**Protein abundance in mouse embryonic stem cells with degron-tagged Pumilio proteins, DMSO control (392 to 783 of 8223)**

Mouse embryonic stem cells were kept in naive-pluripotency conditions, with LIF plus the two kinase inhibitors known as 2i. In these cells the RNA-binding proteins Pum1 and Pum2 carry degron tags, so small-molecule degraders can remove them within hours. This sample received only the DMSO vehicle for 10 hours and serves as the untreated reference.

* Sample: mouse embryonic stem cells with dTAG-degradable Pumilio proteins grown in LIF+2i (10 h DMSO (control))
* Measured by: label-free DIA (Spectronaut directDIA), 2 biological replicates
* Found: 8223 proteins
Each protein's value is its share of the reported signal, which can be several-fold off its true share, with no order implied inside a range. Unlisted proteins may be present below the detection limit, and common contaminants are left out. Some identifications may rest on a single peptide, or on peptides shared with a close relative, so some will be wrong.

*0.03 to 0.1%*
gene name	protein
Abce1	ATP-binding cassette sub-family E member 1
Acly	ATP-citrate synthase
Aco2	Aconitate hydratase, mitochondrial
Actl6a	Actin-like protein 6A
Actn4	Alpha-actinin-4
Adh5	Alcohol dehydrogenase class-3
Adss2	Adenylosuccinate synthetase isozyme 2
Ahsa1	Activator of 90 kDa heat shock protein ATPase homolog 1
Ak2	Adenylate kinase 2, mitochondrial
Amt	Aminomethyltransferase, mitochondrial
Ass1	Argininosuccinate synthase
Atic	Bifunctional purine biosynthesis protein ATIC
Atp5me	ATP synthase F(0) complex subunit e, mitochondrial
Atp5pb	ATP synthase peripheral stalk subunit b, mitochondrial
Atp5pd	ATP synthase peripheral stalk subunit d, mitochondrial
Bag6	Large proline-rich protein BAG6
Bsg	Basigin
Btf3	Transcription factor BTF3
Bub3	Mitotic checkpoint protein BUB3
Cad	Multifunctional protein CAD
Calu	Calumenin
Caprin1	Caprin-1
Capza1	F-actin-capping protein subunit alpha-1
Cat	Catalase
Cdk1	Cyclin-dependent kinase 1
Chd4	Chromodomain-helicase-DNA-binding protein 4
Cnbp	CCHC-type zinc finger nucleic acid binding protein
Colgalt1	Procollagen galactosyltransferase 1
Cox5a	Cytochrome c oxidase subunit 5A, mitochondrial
Cox6b1	Cytochrome c oxidase subunit 6B1
Cox6c	Cytochrome c oxidase subunit 6C
Cse1l	Exportin-2
Csnk2a1	Casein kinase II subunit alpha
Ctbp2	C-terminal-binding protein 2
Cth	Cystathionine gamma-lyase
Ctps1	CTP synthase 1
Cyc1	Cytochrome c1, heme protein, mitochondrial
Dars1	Aspartate--tRNA ligase, cytoplasmic
Dazap1	DAZ-associated protein 1
Ddt	D-dopachrome decarboxylase
Ddx17	Probable ATP-dependent RNA helicase DDX17
Ddx19a	ATP-dependent RNA helicase DDX19A
Ddx39a	ATP-dependent RNA helicase DDX39A
Dhrs1	Dehydrogenase/reductase SDR family member 1
Dhx15	ATP-dependent RNA helicase DHX15
Dnaja2	DnaJ homolog subfamily A member 2
Dppa5a	Developmental pluripotency-associated protein 5A
Dynll1	Dynein light chain 1, cytoplasmic
Eif2s3x	Eukaryotic translation initiation factor 2 subunit 3, X-linked
Eif3a	Eukaryotic translation initiation factor 3 subunit A
Eif3b	Eukaryotic translation initiation factor 3 subunit B
Eif3c	Eukaryotic translation initiation factor 3 subunit C
Eif3d	Eukaryotic translation initiation factor 3 subunit D
Eif3g	Eukaryotic translation initiation factor 3 subunit G
Eif3k	Eukaryotic translation initiation factor 3 subunit K
Eif4b	Eukaryotic translation initiation factor 4B
Eif6	Eukaryotic translation initiation factor 6
Erh	Enhancer of rudimentary homolog
Etf1	Eukaryotic peptide chain release factor subunit 1
Fasn	Fatty acid synthase
Fxr1	RNA-binding protein FXR1
Fxr2	RNA-binding protein FXR2
G3bp2	Ras GTPase-activating protein-binding protein 2
Galk1	Galactokinase
Ganab	Neutral alpha-glucosidase AB
Gars1	Glycine--tRNA ligase
Glrx3	Glutaredoxin-3
Gnai2	Guanine nucleotide-binding protein G(i) subunit alpha-2
Gpx1	Glutathione peroxidase 1
Grhpr	Glyoxylate reductase/hydroxypyruvate reductase
Grpel1	GrpE protein homolog 1, mitochondrial
Gsr	Glutathione reductase, mitochondrial
Gsta1	Glutathione S-transferase A1
Hint1	Adenosine 5'-monophosphoramidase HINT1
Hmgcs1	Hydroxymethylglutaryl-CoA synthase, cytoplasmic
Hnrnpul2	Heterogeneous nuclear ribonucleoprotein U-like protein 2
Hsd17b4	Peroxisomal multifunctional enzyme type 2
Idh3a	Isocitrate dehydrogenase [NAD] subunit alpha, mitochondrial
Ilf3	Interleukin enhancer-binding factor 3
Iqgap1	Ras GTPase-activating-like protein IQGAP1
Kat6b	Histone acetyltransferase KAT6B
Khsrp	Far upstream element-binding protein 2
Kif2a	Kinesin-like protein KIF2A
Klhl13	Kelch-like protein 13
Lactb2	Endoribonuclease LACTB2
Lbr	Delta(14)-sterol reductase LBR
Lrpap1	Alpha-2-macroglobulin receptor-associated protein
Lsm3	U6 snRNA-associated Sm-like protein LSm3
Lypla1	Acyl-protein thioesterase 1
Mapk1	Mitogen-activated protein kinase 1
Mapk14	Mitogen-activated protein kinase 14
Marcksl1	MARCKS-related protein
Mars1	Methionine--tRNA ligase, cytoplasmic
Myef2	Myelin expression factor 2
Myh9	Myosin-9
Myl6	Myosin light polypeptide 6
Nars1	Asparagine--tRNA ligase, cytoplasmic
Ndufa4	Cytochrome c oxidase subunit NDUFA4
Nedd4	E3 ubiquitin-protein ligase NEDD4
Nme1	Nucleoside diphosphate kinase A
Nolc1	Nucleolar and coiled-body phosphoprotein 1
Nop58	Nucleolar protein 58
Nsfl1c	NSFL1 cofactor p47
Nudc	Nuclear migration protein nudC
Nutf2	Nuclear transport factor 2
Oat	Ornithine aminotransferase, mitochondrial
Parp1	Poly [ADP-ribose] polymerase 1
Pdhb	Pyruvate dehydrogenase E1 component subunit beta, mitochondrial
Pgd	6-phosphogluconate dehydrogenase, decarboxylating
Phgdh	D-3-phosphoglycerate dehydrogenase
Ppid	Peptidyl-prolyl cis-trans isomerase D
Ppp2r1a	Serine/threonine-protein phosphatase 2A 65 kDa regulatory subunit A alpha isoform
Prep	Prolyl endopeptidase
Prmt5	Protein arginine N-methyltransferase 5
Prps1	Ribose-phosphate pyrophosphokinase 1
Psip1	PC4 and SFRS1-interacting protein
Psma3	Proteasome subunit alpha type-3
Psma5	Proteasome subunit alpha type-5
Psma6	Proteasome subunit alpha type-6
Psma7	Proteasome subunit alpha type-7
Psmb1	Proteasome subunit beta type-1
Psmb2	Proteasome subunit beta type-2
Psmc2	26S proteasome regulatory subunit 7
Psmc3	26S proteasome regulatory subunit 6A
Psmc5	26S proteasome regulatory subunit 8
Psmd11	26S proteasome non-ATPase regulatory subunit 11
Psmd13	26S proteasome non-ATPase regulatory subunit 13
Ptbp2	Polypyrimidine tract-binding protein 2
Pycr2	Pyrroline-5-carboxylate reductase 2
Qars1	Glutamine--tRNA ligase
Rab11b	Ras-related protein Rab-11B
Rab8a	Ras-related protein Rab-8A
Rad23b	UV excision repair protein RAD23 homolog B
Rbm14	RNA-binding protein 14
Rbm39	RNA-binding protein 39
Rbmxl1	RNA binding motif protein, X-linked-like-1
Rcc1	Regulator of chromosome condensation
Rhoa	Transforming protein RhoA
Rmdn3	Regulator of microtubule dynamics protein 3
Rnps1	RNA-binding protein with serine-rich domain 1
Rttn	Rotatin
Ruvbl1	RuvB-like 1
Ruvbl2	RuvB-like 2
Safb	Scaffold attachment factor B1
Sall4	Sal-like protein 4
Sap18	Histone deacetylase complex subunit SAP18
Sdha	Succinate dehydrogenase [ubiquinone] flavoprotein subunit, mitochondrial
Sec61b	Protein transport protein Sec61 subunit beta
Sf1	Splicing factor 1
Sf3a1	Splicing factor 3A subunit 1
Slc25a20	Mitochondrial carnitine/acylcarnitine carrier protein
Slc2a3	Solute carrier family 2, facilitated glucose transporter member 3
Slc3a2	Amino acid transporter heavy chain SLC3A2
Smarca4	SWI/SNF-related matrix-associated actin-dependent regulator of chromatin subfamily A member 4
Snrnp70	U1 small nuclear ribonucleoprotein 70 kDa
Snrpe	Small nuclear ribonucleoprotein E
Srm	Spermidine synthase
Ssb	Lupus La protein homolog
Ssrp1	FACT complex subunit SSRP1
Sugt1	Protein SGT1 homolog
Sumo2	Small ubiquitin-related modifier 2
Suz12	Polycomb protein Suz12
Tcof1	Treacle protein
Trap1	Heat shock protein 75 kDa, mitochondrial
Trip12	E3 ubiquitin-protein ligase TRIP12
Tuba4a	Tubulin alpha-4A chain
Tubb6	Tubulin beta-6 chain
Txnl1	Thioredoxin-like protein 1
Txnrd1	Thioredoxin reductase 1, cytoplasmic
Ube2l3	Ubiquitin-conjugating enzyme E2 L3
Uqcrc1	Cytochrome b-c1 complex subunit 1, mitochondrial
Vapa	Vesicle-associated membrane protein-associated protein A
Vars1	Valine--tRNA ligase
Wdr43	WD repeat-containing protein 43
Znf706	Zinc finger protein 706

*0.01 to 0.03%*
gene	description
Actr3	Actin-related protein 3
Adrm1	Proteasomal ubiquitin receptor ADRM1
Akr1a1	Aldo-keto reductase family 1 member A1
Aldh3a1	Aldehyde dehydrogenase, dimeric NADP-preferring
Alyref2	Aly/REF export factor 2
Ap2a1	AP-2 complex subunit alpha-1
Ap2b1	AP-2 complex subunit beta
Api5	Apoptosis inhibitor 5
Aprt	Adenine phosphoribosyltransferase
Arhgap32	Rho GTPase-activating protein 32
Arid1a	AT-rich interactive domain-containing protein 1A
Arpc4	Actin-related protein 2/3 complex subunit 4
Atp1b3	Sodium/potassium-transporting ATPase subunit beta-3
Atp6v1b2	V-type proton ATPase subunit B, brain isoform
Baz2a	Bromodomain adjacent to zinc finger domain protein 2A
Bcat1	Branched-chain-amino-acid aminotransferase, cytosolic
Bcat2	Branched-chain-amino-acid aminotransferase, mitochondrial
Bclaf1	Bcl-2-associated transcription factor 1
Blvrb	Flavin reductase (NADPH)
Bysl	Bystin
Bzw1	eIF5-mimic protein 2
Cand1	Cullin-associated NEDD8-dissociated protein 1
Capzb	F-actin-capping protein subunit beta
Cars1	Cysteine--tRNA ligase, cytoplasmic
Cbr1	Carbonyl reductase [NADPH] 1
Cbx5	Chromobox protein homolog 5
Cdc5l	Cell division cycle 5-like protein
Cdh1	Cadherin-1
Cdv3	Protein CDV3
Celf1	CUGBP Elav-like family member 1
Cfdp1	Craniofacial development protein 1
Ckmt1	Creatine kinase U-type, mitochondrial
Clta	Clathrin light chain A
Cnot1	CCR4-NOT transcription complex subunit 1
Copa	Coatomer subunit alpha
Cox5b	Cytochrome c oxidase subunit 5B, mitochondrial
Cox7a2	Cytochrome c oxidase subunit 7A2, mitochondrial
Csde1	Cold shock domain-containing protein E1
Ctnna1	Catenin alpha-1
Ctnnb1	Catenin beta-1
Ctsd	Cathepsin D
Cul4b	Cullin-4B
Dbi	Acyl-CoA-binding protein
Ddx18	ATP-dependent RNA helicase DDX18
Ddx42	ATP-dependent RNA helicase DDX42
Ddx47	Probable ATP-dependent RNA helicase DDX47
Ddx6	Probable ATP-dependent RNA helicase DDX6
Dek	Protein DEK
Dlat	Dihydrolipoyllysine-residue acetyltransferase component of pyruvate dehydrogenase complex, mitochondrial
Dnajc7	DnaJ homolog subfamily C member 7
Dnm1l	Dynamin-1-like protein
Dpysl2	Dihydropyrimidinase-related protein 2
Dtymk	Thymidylate kinase
Dynlrb1	Dynein light chain roadblock-type 1
Echs1	Enoyl-CoA hydratase, mitochondrial
Eed	Polycomb protein EED
Eif3e	Eukaryotic translation initiation factor 3 subunit E
Eif3h	Eukaryotic translation initiation factor 3 subunit H
Eif3l	Eukaryotic translation initiation factor 3 subunit L
Eif4e	Eukaryotic translation initiation factor 4E
Eif4g1	Eukaryotic translation initiation factor 4 gamma 1
Eif5	Eukaryotic translation initiation factor 5
Eprs1	Bifunctional glutamate/proline--tRNA ligase
Esrrb	Steroid hormone receptor ERR2
Farsb	Phenylalanine--tRNA ligase beta subunit
Fbh1	F-box DNA helicase 1
Fdps	Farnesyl pyrophosphate synthase
Fen1	Flap endonuclease 1
Fkbp1a	Peptidyl-prolyl cis-trans isomerase FKBP1A
Flna	Filamin-A
Flnb	Filamin-B
Fn1	Fibronectin
Ftl1	Ferritin light chain 1
Gatad2a	Transcriptional repressor p66 alpha
Glo1	Lactoylglutathione lyase
Gnl3	Guanine nucleotide-binding protein-like 3
Gstp1	Glutathione S-transferase P 1
Gtf2a1l	TFIIA-alpha and beta-like factor
Hadhb	Trifunctional enzyme subunit beta, mitochondrial
Hat1	Histone acetyltransferase type B catalytic subunit
Hcfc1	Host cell factor 1
Hdgf	Hepatoma-derived growth factor
Hdlbp	Vigilin
Hells	Lymphocyte-specific helicase
Hk2	Hexokinase-2
Hmga1	High mobility group protein HMG-I/HMG-Y
Hprt1	Hypoxanthine-guanine phosphoribosyltransferase
Hsd17b10	3-hydroxyacyl-CoA dehydrogenase type-2
Hsph1	Heat shock protein 105 kDa
Ik	Protein Red
Itpa	Inosine triphosphate pyrophosphatase
Kifc1	Kinesin-like protein KIFC1
Klhl6	Kelch-like protein 6
Lars1	Leucine--tRNA ligase, cytoplasmic
Lig1	DNA ligase 1
Lrpprc	Leucine-rich PPR motif-containing protein, mitochondrial
Lsm8	U6 snRNA-associated Sm-like protein LSm8
Macf1	Microtubule-actin cross-linking factor 1, isoforms 1/2/3/4
Magoh	Protein mago nashi homolog
Map1s	Microtubule-associated protein 1S
Map4	Microtubule-associated protein 4
Mapre1	Microtubule-associated protein RP/EB family member 1
Mat2b	Methionine adenosyltransferase 2 subunit beta
Mri1	Methylthioribose-1-phosphate isomerase
Mthfd1l	Monofunctional C1-tetrahydrofolate synthase, mitochondrial
Mtrex	Exosome RNA helicase MTR4
Myl12b	Myosin regulatory light chain 12B
Naa15	N-alpha-acetyltransferase 15, NatA auxiliary subunit
Nacc1	Nucleus accumbens-associated protein 1
Nampt	Nicotinamide phosphoribosyltransferase
Nat10	RNA cytidine acetyltransferase
Nedd4l	E3 ubiquitin-protein ligase NEDD4-like
Nfatc2ip	NFATC2-interacting protein
Nomo1	BOS complex subunit NOMO1
Npc2	NPC intracellular cholesterol transporter 2
Nsun2	RNA cytosine C(5)-methyltransferase NSUN2
Nudt21	Cleavage and polyadenylation specificity factor subunit 5
Nup98	Nuclear pore complex protein Nup98-Nup96
Pck2	Phosphoenolpyruvate carboxykinase [GTP], mitochondrial
Pdia4	Protein disulfide-isomerase A4
Pes1	Pescadillo homolog
Poglut2	Protein O-glucosyltransferase 2
Pold1	DNA polymerase delta catalytic subunit
Polr1c	DNA-directed RNA polymerases I and III subunit RPAC1
Polr2e	DNA-directed RNA polymerases I, II, and III subunit RPABC1
Ppp1cb	Serine/threonine-protein phosphatase PP1-beta catalytic subunit
Ppp3r1	Calcineurin subunit B type 1
Prdx3	Thioredoxin-dependent peroxide reductase, mitochondrial
Prkcsh	Glucosidase 2 subunit beta
Prpf8	Pre-mRNA-processing-splicing factor 8
Psma2	Proteasome subunit alpha type-2
Psmb3	Proteasome subunit beta type-3
Psmb4	Proteasome subunit beta type-4
Psmb5	Proteasome subunit beta type-5
Psmc6	26S proteasome regulatory subunit 10B
Psmd1	26S proteasome non-ATPase regulatory subunit 1
Psmd12	26S proteasome non-ATPase regulatory subunit 12
Psmd14	26S proteasome non-ATPase regulatory subunit 14
Psmd4	26S proteasome non-ATPase regulatory subunit 4
Psmd5	26S proteasome non-ATPase regulatory subunit 5
Psmd6	26S proteasome non-ATPase regulatory subunit 6
Psmd8	26S proteasome non-ATPase regulatory subunit 8
Psme3	Proteasome activator complex subunit 3
Psph	Phosphoserine phosphatase
Ptgr1	Prostaglandin reductase 1
Rac1	Ras-related C3 botulinum toxin substrate 1
Ranbp2	E3 SUMO-protein ligase RanBP2
Rangap1	Ran GTPase-activating protein 1
Rap1a	Ras-related protein Rap-1A
Rars1	Arginine--tRNA ligase, cytoplasmic
Rbpj	Recombining binding protein suppressor of hairless
Rbpms2	RNA-binding protein with multiple splicing 2
Rfc4	Replication factor C subunit 4
Rif1	Telomere-associated protein RIF1
Rpa1	Replication protein A 70 kDa DNA-binding subunit
Rpa3	Replication protein A 14 kDa subunit
Rpl10	Large ribosomal subunit protein uL16
Rpn2	Dolichyl-diphosphooligosaccharide--protein glycosyltransferase subunit 2
Rrm1	Ribonucleoside-diphosphate reductase large subunit
Rrp1b	Ribosomal RNA processing protein 1 homolog B
Rtn4	Reticulon-4
Sae1	SUMO-activating enzyme subunit 1
Sars1	Serine--tRNA ligase, cytoplasmic
Sdhb	Succinate dehydrogenase [ubiquinone] iron-sulfur subunit, mitochondrial
Sec61a2	Protein transport protein Sec61 subunit alpha isoform 2
Senp3	Sentrin-specific protease 3
Septin2	Septin-2
Septin7	Septin-7
Sfn	14-3-3 protein sigma
Shmt1	Serine hydroxymethyltransferase, cytosolic
Slc25a13	Electrogenic aspartate/glutamate antiporter SLC25A13, mitochondrial
Slc25a4	ADP/ATP translocase 1
Smarcc1	SWI/SNF complex subunit SMARCC1
Smu1	WD40 repeat-containing protein SMU1
Snrpd1	Small nuclear ribonucleoprotein Sm D1
Snrpg	Small nuclear ribonucleoprotein G
Snw1	SNW domain-containing protein 1
Sptan1	Spectrin alpha chain, non-erythrocytic 1
Sptbn1	Spectrin beta chain, non-erythrocytic 1
Srrm1	Serine/arginine repetitive matrix protein 1
Srsf10	Serine/arginine-rich splicing factor 10
Srsf5	Serine/arginine-rich splicing factor 5
Ssr1	Translocon-associated protein subunit alpha
Stoml2	Stomatin-like protein 2, mitochondrial
Sumo1	Small ubiquitin-related modifier 1
Tars1	Threonine--tRNA ligase 1, cytoplasmic
Tcea1	Transcription elongation factor A protein 1
Tcerg1	Transcription elongation regulator 1
Tecr	Very-long-chain enoyl-CoA reductase
Thop1	Thimet oligopeptidase
Thrap3	Thyroid hormone receptor-associated protein 3
Tigar	Fructose-2,6-bisphosphatase TIGAR
Tjp2	Tight junction protein 2
Top1	DNA topoisomerase 1
Tpr	Nucleoprotein TPR
Tra2a	Transformer-2 protein homolog alpha
Trrap	Transformation/transcription domain-associated protein
Tubb2b	Tubulin beta-2B chain
Tufm	Elongation factor Tu, mitochondrial
U2af1	Splicing factor U2AF 35 kDa subunit
U2af1l4	Splicing factor U2AF 26 kDa subunit
U2surp	U2 snRNP-associated SURP motif-containing protein
Uba2	SUMO-activating enzyme subunit 2
Ube2d2	Ubiquitin-conjugating enzyme E2 D2
Ube2d3	Ubiquitin-conjugating enzyme E2 D3
Ube2i	SUMO-conjugating enzyme UBC9
Ube2k	Ubiquitin-conjugating enzyme E2 K
Ubtf	Nucleolar transcription factor 1
Ubxn1	UBX domain-containing protein 1
Uqcrfs1	Cytochrome b-c1 complex subunit Rieske, mitochondrial
Usp5	Ubiquitin carboxyl-terminal hydrolase 5
Usp9x	Ubiquitin carboxyl-terminal hydrolase 9X
Wdr1	WD repeat-containing protein 1
Wdr12	Ribosome biogenesis protein WDR12
Wdr5	WD repeat-containing protein 5
Xpo1	Exportin-1
Ybx3	Y-box-binding protein 3